Danio rerio 4-trimethylaminobutyraldehyde dehydrogenase A (aldh9a1a) [Q7ZVB2]

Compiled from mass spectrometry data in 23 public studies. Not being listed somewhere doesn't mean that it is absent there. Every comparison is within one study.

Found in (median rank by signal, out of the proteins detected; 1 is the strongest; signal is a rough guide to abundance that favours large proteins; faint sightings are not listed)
* testis [no. 60 of 1100 (1 study)]
* retina [no. 74 of 1300 (1 study)]
* embryo [no. 190 of 3800 (3 studies, 100 to 220)]
* liver [no. 170 of 3000 (2 studies, 150 to 200)]
* eye [no. 170 of 1700 (2 studies, 160 to 180)]
* sperm [no. 310 of 4700 (1 study)]
* atrium [no. 320 of 5300 (1 study)]
* brain [no. 140 of 800 (1 study)]
* ventricle [no. 350 of 5000 (1 study)]
* larva [no. 290 of 1300 (3 studies, 58 to 430)]
* larval trunk [no. 630 of 5700 (1 study)]
* endothelial cells [no. 370 of 2000 (1 study)]
* heart [no. 320 of 1200 (1 study)]
* heart atrium [no. 300 of 830 (1 study)]
* heart ventricle [no. 280 of 440 (1 study)]
* gastrointestinal tract [no. 580 of 1700 (1 study)]
* telencephalon [no. 380 of 700 (1 study)]
* tectum and habenula [no. 380 of 720 (1 study)]
* PAC2 cells [no. 1200 of 6400 (1 study)]
* medulla oblongata [no. 370 of 580 (1 study)]

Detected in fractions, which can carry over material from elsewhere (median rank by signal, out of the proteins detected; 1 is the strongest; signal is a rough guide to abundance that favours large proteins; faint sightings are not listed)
* lens, cortex [no. 170 of 1600 (1 study)]
* lens, nucleus [no. 200 of 1500 (1 study)]

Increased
* day 14 (stationary phase) vs day 8 (exponential phase) — zebrafish PAC2 embryonic cell line cultured cells — 2× (n=4)
* day 28 (late stationary phase) vs day 4 (early exponential phase) — zebrafish PAC2 embryonic cell line cultured cells — 3.3× (n=3)
* day 18 (early stationary phase) vs day 7 (mid-exponential phase) — zebrafish PAC2 embryonic cell line cultured cells — 3.1× (n=3)